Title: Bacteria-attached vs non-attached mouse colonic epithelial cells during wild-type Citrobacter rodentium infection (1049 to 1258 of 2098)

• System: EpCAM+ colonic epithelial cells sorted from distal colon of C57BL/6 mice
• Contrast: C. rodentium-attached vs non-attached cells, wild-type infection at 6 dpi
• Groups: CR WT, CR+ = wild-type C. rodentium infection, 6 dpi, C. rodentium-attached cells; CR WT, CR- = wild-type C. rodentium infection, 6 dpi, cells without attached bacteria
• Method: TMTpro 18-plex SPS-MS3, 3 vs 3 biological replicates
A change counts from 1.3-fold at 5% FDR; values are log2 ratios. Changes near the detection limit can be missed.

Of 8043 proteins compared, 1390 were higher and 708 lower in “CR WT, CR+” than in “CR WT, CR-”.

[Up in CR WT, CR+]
Phosphopentomutase (deoB) [D2TRZ2]: +3.1, 3/3 agree; Aldose 1-epimerase (galM) [D2TPG0]: +3.1, 3/3 agree; DNA protection during starvation protein (dps) [D2TQC5]: +3.1, 3/3 agree; Acetate operon repressor (iclR) [D2TSQ3]: +3.1, 3/3 agree; MOSC domain-containing protein (ROD_38411) [D2TU79]: +3.1, 3/3 agree; Citrate synthase (gltA) [D2TPC5]: +3.1, 3/3 agree; Ribose-phosphate pyrophosphokinase (prs) [D2TLY4]: +3.1, 3/3 agree; Formate dehydrogenase-O, major subunit (fdoG) [D2TUA2]: +3.1, 3/3 agree; histidine kinase (cpxA) [D2TU77]: +3.1, 3/3 agree; AAA_15 domain-containing protein (ROD_33381) [D2TNZ6]: +3.1, 3/3 agree; Copper homeostasis protein (Lipoprotein nlpE) (cutF) [D2TI83]: +3.1, 3/3 agree.
Nucleoid-associated protein ROD_05291 (ROD_05291) [D2TLU8]: +3.1, 3/3 agree; Histidinol-phosphate aminotransferase (hisC) [D2TQH6]: +3.1, 3/3 agree; Glutamate/aspartate ABC transporter, ATP-binding protein (gltL) [D2TNG9]: +3.1, 3/3 agree; 3-isopropylmalate dehydratase small subunit (leuD) [D2TGG1]: +3.1, 3/3 agree; Transaldolase (talA) [D2TT99]: +3.1, 3/3 agree; Iron-sulfur cluster assembly scaffold protein IscU (nifU) [D2TTY5]: +3.1, 3/3 agree; Elongation factor Ts (tsf) [D2TI57]: +3.1, 3/3 agree; Transcription termination/antitermination protein NusA (nusA) [D2TQ05]: +3.1, 3/3 agree; Nicotinate phosphoribosyltransferase (pncB) [D2TS68]: +3.1, 3/3 agree; Putative exported protein (ROD_08211) [D2TQD2]: +3.1, 3/3 agree; isochorismatase (entB) [D2TMN4]: +3.1, 3/3 agree.
Periplasmic serine endoprotease DegP-like (degQ) [D2TP51]: +3.1, 3/3 agree; Translocated intimin receptor Tir (tir) [D2TKE8]: +3.1, 3/3 agree; T3SS effector protein EspB (espB) [D2TKE1]: +3.1, 3/3 agree; tRNA_edit domain-containing protein (ROD_12661) [D2TUH7]: +3.1, 3/3 agree; Putative exported protein (ROD_50771) [D2TTP4]: +3.1, 3/3 agree; Glutamate synthase (gltB) [D2TP67]: +3.1, 3/3 agree; S-adenosylmethionine:tRNA ribosyltransferase-isomerase (queA) [D2TKZ1]: +3.1, 2/2 agree; DUF4747 family protein (ROD_20791) [D2TPL3]: +3.1, 3/3 agree; T3SS effector protein NleA/EspI (espI) [D2TJZ4]: +3.1, 3/3 agree; Glycerol-3-phosphate ABC transporter,substrate-binding protein (ugpB) [D2TLJ1]: +3.1, 3/3 agree; Putative zinc-binding dehydrogenase (ROD_45631) [D2TNC9]: +3.1, 3/3 agree.
Probable cytosol aminopeptidase (pepA) [D2TNY7]: +3.1, 3/3 agree; T-protein (tyrA) [D2TUM5]: +3.1, 3/3 agree; Siroheme synthase (cysG) [D2TLQ6]: +3.1, 3/3 agree; 30S ribosomal protein S15 (rpsO) [D2TQ09]: +3.1, 3/3 agree; Aerobic respiration control sensor protein (arcB) [D2TP72]: +3.1, 3/3 agree; Cystathionine gamma-synthase (metB) [D2TTK8]: +3.1, 3/3 agree; 50S ribosomal protein L29 (rpmC) [D2TMJ1]: +3.1, 3/3 agree; Molybdopterin biosynthesis Mog protein (mog) [D2TGI7]: +3.1, 3/3 agree; MltA-interacting protein (mipA) [D2TUI1]: +3.1, 3/3 agree; Sulfate adenylyltransferase subunit 1 (cysN) [D2TKL5]: +3.0, 3/3 agree; Phenylalanine--tRNA ligase beta subunit (pheT) [D2TGU3]: +3.0, 3/3 agree.
OsmC family protein (ROD_44531) [D2TMD4]: +3.0, 3/3 agree; 3-octaprenyl-4-hydroxybenzoate carboxy-lyase (ubiD) [D2TUZ2]: +3.0, 3/3 agree; Signal recognition particle receptor FtsY (ftsY) [D2TKU0]: +3.0, 3/3 agree; Membrane protein insertase YidC (yidC) [D2THC2]: +3.0, 3/3 agree; DUF2726 domain-containing protein (ROD_p2161) [D2TVA6]: +3.0, 3/3 agree; N-acetylneuraminate lyase (nanA) [D2TP59]: +3.0, 3/3 agree; Putative CoA-binding protein (ROD_10271) [D2TS95]: +3.0, 3/3 agree; Lon protease (lon) [D2TLR5]: +3.0, 3/3 agree; DNA gyrase subunit B (gyrB) [D2THW4]: +3.0, 3/3 agree; Putative adhesin autotransporter (adcA) [D2TIR8]: +3.0, 3/3 agree; Holliday junction ATP-dependent DNA helicase RuvA (ruvA) [D2TMV1]: +3.0, 3/3 agree.
Protein RecA (recA) [D2TLF9]: +3.0, 3/3 agree; Xaa-Pro dipeptidase (pepQ) [D2TUY8]: +3.0, 3/3 agree; 3-phosphoshikimate 1-carboxyvinyltransferase (aroA) [D2TS45]: +3.0, 3/3 agree; Iron uptake system component EfeO (ROD_10721) [D2TT34]: +3.0, 3/3 agree; Glycerol dehydrogenase (gldA) [D2TTK3]: +3.0, 3/3 agree; Putative phosphatidylethanolamine-binding protein (ROD_07741) [D2TPI2]: +3.0, 3/3 agree; Acriflavin resistance protein A (acrA) [D2TLT9]: +3.0, 3/3 agree; Aminoacyl-histidine dipeptidase (pepD) [D2TJY6]: +3.0, 3/3 agree; Transcriptional regulator SlyA (slyA) [D2THJ4]: +3.0, 3/3 agree; NADH-quinone oxidoreductase subunit A (nuoA) [D2TH27]: +3.0, 3/3 agree; Inorganic pyrophosphatase (ppa) [D2TN61]: +3.0, 3/3 agree.
Leu/ile/val ABC transporter, substrate-binding protein (livJ) [D2TLI1]: +3.0, 3/3 agree; Succinate-semialdehyde dehydrogenase (gabD) [D2TNE2]: +3.0, 3/3 agree; HTH-type transcriptional regulator ArgP (iciA) [D2TS01]: +3.0, 3/3 agree; tRNA (guanine-N(7)-)-methyltransferase (trmB) [D2TSX8]: +3.0, 3/3 agree; ABC transport ATP-binding protein (Component of SufBCD complex) (sufC) [D2TGW8]: +3.0, 3/3 agree; 50S ribosomal protein L17 (rplQ) [D2TN93]: +3.0, 3/3 agree; Glucans biosynthesis glucosyltransferase H (mdoH) [D2TT56]: +3.0, 3/3 agree; Aerobic respiration control protein (arcA) [D2TTQ5]: +3.0, 3/3 agree; T3SS component (ROD_30111) [D2TKH1]: +3.0, 3/3 agree; Thiol peroxidase (tpx) [D2TK94]: +3.0, 3/3 agree; Chorismate synthase (aroC) [D2THQ3]: +3.0, 3/3 agree.
Polyphosphate kinase (ppk) [D2TTC8]: +3.0, 3/3 agree; tRNA 5-methylaminomethyl-2-thiouridine biosynthesis bifunctional protein MnmC (mnmC) [D2THP8]: +3.0, 3/3 agree; Arginine--tRNA ligase (argS) [D2TMW5]: +3.0, 3/3 agree; Isoleucine--tRNA ligase (ileS) [D2TGK1]: +3.0, 3/3 agree; GSP_synth domain-containing protein (ROD_35841) [D2TRN4]: +3.0, 3/3 agree; 1,4-alpha-glucan branching enzyme GlgB (glgB) [D2TLK8]: +3.0, 3/3 agree; Biopolymer transport protein ExbB (exbB) [D2TQX6]: +3.0, 3/3 agree; D-galactose/methyl-galactoside binding periplasmic protein MglB (mglB) [D2TRH8]: +3.0, 3/3 agree; ABC transporter, substrate-binding protein (ROD_08351) [D2TQE6]: +3.0, 3/3 agree; Putative fimbrial chaperone protein (kfcE) [D2TIR5]: +3.0, 3/3 agree; N-acetylglucosamine-specific PTS system EIICBA components (nagE) [D2TNI5]: +3.0, 3/3 agree.
N-acetyl-gamma-glutamyl-phosphate reductase (argC) [D2TTJ2]: +3.0, 3/3 agree; Octaprenyl-diphosphate synthase (ispB) [D2TP95]: +3.0, 3/3 agree; Putative glycosyl hydrolase (ROD_41161) [D2TIQ5]: +3.0, 3/3 agree; Transcriptional regulator of virulence RegA (regA) [D2TIS0]: +3.0, 3/3 agree; Ancillary SecYEG translocon subunit (ROD_24561) [D2TTE0]: +3.0, 3/3 agree; ATP-dependent Clp protease ATP-binding subunit ClpX (clpX) [D2TLR4]: +3.0, 3/3 agree; Coenzyme A biosynthesis bifunctional protein CoaBC (coaBC) [D2TIW2]: +3.0, 3/3 agree; ATP synthase gamma chain (atpG) [D2THA5]: +3.0, 3/3 agree; Molecular chaperone GroEL (ROD_p1521) [D2TV70]: +3.0, 3/3 agree; 30S ribosomal protein S4 (rpsD) [D2TN91]: +3.0, 3/3 agree; Peptidyl-prolyl cis-trans isomerase (slyD) [D2TMF1]: +2.9, 3/3 agree.
Pseudouridine synthase (rluB) [D2TL45]: +2.9, 3/3 agree; D-lactate dehydrogenase (ldhA) [D2TK63]: +2.9, 3/3 agree; Probable Fe(2+)-trafficking protein (ROD_50251) [D2TSX6]: +2.9, 3/3 agree; Esterase FrsA (frsA) [D2TJY8]: +2.9, 3/3 agree; ATP phosphoribosyltransferase (hisG) [D2TQH4]: +2.9, 3/3 agree; Putrescine-binding periplasmic protein (potD) [D2TTX4]: +2.9, 3/3 agree.

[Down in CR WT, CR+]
Hnrnpa0 [Q9CX86]: -0.5, 3/3 agree; Unk [Q8BL48]: -0.5, 3/3 agree; Mtfp1 [Q9CRB8]: -0.5, 3/3 agree; Epb41 [P48193]: -0.5, 3/3 agree; Sfn [O70456]: -0.5, 3/3 agree; Hs1bp3 [Q3TC93]: -0.5, 3/3 agree; Coro1c [Q9WUM4]: -0.5, 3/3 agree; Dpp4 [P28843]: -0.5, 3/3 agree; Dera [Q91YP3]: -0.5, 3/3 agree; Polr1d [P97304]: -0.5, 3/3 agree; Akr1b8 [P45377]: -0.5, 3/3 agree; Ift22 [Q9DAI2]: -0.5, 3/3 agree; Ldha [P06151]: -0.5, 3/3 agree; Cep135 [Q6P5D4]: -0.5, 3/3 agree; Ubap2 [Q91VX2]: -0.5, 3/3 agree; Poldip3 [Q8BG81]: -0.5, 3/3 agree; Cenpb [P27790]: -0.5, 3/3 agree; Mga [A2AWL7]: -0.5, 3/3 agree; Exosc5 [Q9CRA8]: -0.5, 3/3 agree; Cyp39a1 [Q9JKJ9]: -0.5, 3/3 agree.
Eif1ax [Q8BMJ3]: -0.5, 3/3 agree; Tkt [P40142]: -0.5, 3/3 agree; Tpi1 [P17751]: -0.5, 3/3 agree; Znf827 [Q505G8]: -0.5, 3/3 agree; Eed [Q921E6]: -0.5, 3/3 agree; Jmjd8 [Q3TA59]: -0.5, 3/3 agree; Acp3 [Q8CE08]: -0.5, 3/3 agree; Bag5 [Q8CI32]: -0.5, 3/3 agree; Poglut2 [Q9JHP7]: -0.5, 3/3 agree; Cfdp1 [O88271]: -0.5, 3/3 agree; Smchd1 [Q6P5D8]: -0.5, 3/3 agree; Uck1 [P52623]: -0.5, 3/3 agree; Isyna1 [Q9JHU9]: -0.5, 3/3 agree; Ephb2 [P54763]: -0.5, 3/3 agree; Wdr91 [Q7TMQ7]: -0.5, 3/3 agree; Ephb3 [P54754]: -0.5, 3/3 agree; Slc1a1 [P51906]: -0.5, 3/3 agree; Txnl4a [P83877]: -0.5, 3/3 agree; Prelid3b [Q9CYY7]: -0.5, 3/3 agree; Apeh [Q8R146]: -0.5, 3/3 agree.
Rwdd1 [Q9CQK7]: -0.5, 3/3 agree; Rpp30 [O88796]: -0.5, 3/3 agree; Akt1 [P31750]: -0.5, 3/3 agree; Crk [Q64010]: -0.5, 3/3 agree; Pex19 [Q8VCI5]: -0.5, 3/3 agree; Cenpq [Q9CPQ5]: -0.5, 3/3 agree; Fkbp9 [Q9Z247]: -0.5, 3/3 agree; Sugt1 [Q9CX34]: -0.5, 3/3 agree; Vrk1 [Q80X41]: -0.5, 3/3 agree; Smc6 [Q924W5]: -0.5, 3/3 agree; Ssb [P32067]: -0.5, 3/3 agree; Aldh1l1 [Q8R0Y6]: -0.5, 3/3 agree; Prmt5 [Q8CIG8]: -0.5, 3/3 agree; Cdc37 [Q61081]: -0.5, 3/3 agree; Nop9 [Q8BMC4]: -0.5, 3/3 agree; Grsf1 [Q8C5Q4]: -0.5, 3/3 agree; Vav1 [P27870]: -0.5, 3/3 agree; Nop58 [Q6DFW4]: -0.5, 3/3 agree; Cnnm3 [Q32NY4]: -0.5, 3/3 agree; Lsm2 [O35900]: -0.5, 3/3 agree.
Cdkal1 [Q91WE6]: -0.5, 3/3 agree; Ubqln1 [Q8R317]: -0.5, 3/3 agree; Itpa [Q9D892]: -0.5, 3/3 agree; Exosc10 [P56960]: -0.5, 3/3 agree; Optn [Q8K3K8]: -0.5, 3/3 agree; Aaas [P58742]: -0.5, 3/3 agree; Crkl [P47941]: -0.5, 3/3 agree; Wdr44 [Q6NVE8]: -0.5, 3/3 agree; Farp1 [F8VPU2]: -0.5, 3/3 agree; Cdx2 [P43241]: -0.5, 3/3 agree; Uqcc2 [Q9CQY6]: -0.5, 3/3 agree; Fbl [P35550]: -0.5, 3/3 agree; Echdc2 [Q3TLP5]: -0.5, 3/3 agree; Nsun4 [Q9CZ57]: -0.5, 3/3 agree; Ncapd2 [Q8K2Z4]: -0.5, 3/3 agree; Cbx1 [P83917]: -0.5, 3/3 agree; Vta1 [Q9CR26]: -0.5, 3/3 agree; Esd [Q9R0P3]: -0.5, 3/3 agree; Eef2 [P58252]: -0.5, 3/3 agree; Rbm12b2 [Q66JV4]: -0.5, 3/3 agree.
Suz12 [Q80U70]: -0.5, 3/3 agree; Pkp1 [P97350]: -0.5, 3/3 agree; Xpo5 [Q924C1]: -0.5, 3/3 agree; Atox1 [O08997]: -0.5, 3/3 agree; Fut11 [Q8BHC9]: -0.5, 3/3 agree; Tent4b [Q68ED3]: -0.5, 3/3 agree; Ehmt1 [Q5DW34]: -0.5, 3/3 agree; Ddx20 [Q9JJY4]: -0.5, 3/3 agree; Trap1 [Q9CQN1]: -0.5, 3/3 agree; Keap1 [Q9Z2X8]: -0.5, 3/3 agree; Ywhaz [P63101]: -0.5, 3/3 agree; Pfdn1 [Q9CWM4]: -0.5, 3/3 agree; Dpp3 [Q99KK7]: -0.5, 3/3 agree; Wiz [O88286]: -0.5, 3/3 agree; Srbd1 [Q497V5]: -0.5, 3/3 agree; Pdf [S4R2K0]: -0.5, 3/3 agree; Znf618 [Q80YY7]: -0.5, 3/3 agree; Mto1 [Q923Z3]: -0.5, 3/3 agree; B4galnt3 [Q6L8S8]: -0.5, 3/3 agree; Gipc1 [Q9Z0G0]: -0.5, 3/3 agree.
Fastkd1 [Q6DI86]: -0.5, 3/3 agree; Psme1 [P97371]: -0.5, 3/3 agree; Psip1 [Q99JF8]: -0.5, 3/3 agree; Ppid [Q9CR16]: -0.5, 3/3 agree; Prodh [Q9WU79]: -0.5, 3/3 agree.